**Arabidopsis thaliana UGT86A2 – UDP-glycosyltransferase 86A2**

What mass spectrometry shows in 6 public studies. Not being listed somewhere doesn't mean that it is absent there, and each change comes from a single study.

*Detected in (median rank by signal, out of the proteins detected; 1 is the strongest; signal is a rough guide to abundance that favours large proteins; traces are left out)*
* seedling [no. 3200 of 5500 (2 studies, 3000 to 3300)]
* whole plant [no. 5100 of 10000 (1 study)]

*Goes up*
* imbibed (48 h) vs after-ripened seeds, monosomal fraction [seeds of Arabidopsis thaliana accession Col-0]: 2.8-fold (n=3)
* nitrogen starvation vs control with nitrogen, in atg5 knockout [Arabidopsis thaliana plants]: 2-fold (n=4)
* nitrogen starvation vs control with nitrogen, in atg7 knockout [Arabidopsis thaliana plants]: 1.7-fold (n=4)
* nitrogen starvation vs control with nitrogen, in atg8 nine-gene mutant [Arabidopsis thaliana plants]: 1.7-fold (n=4)

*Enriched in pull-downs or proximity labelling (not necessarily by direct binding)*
* CASP1-TurboID vs plasma membrane TurboID (SYP122) [streptavidin pull-downs from roots of Arabidopsis thaliana seedlings fed biotin]: 4.8-fold (n=3)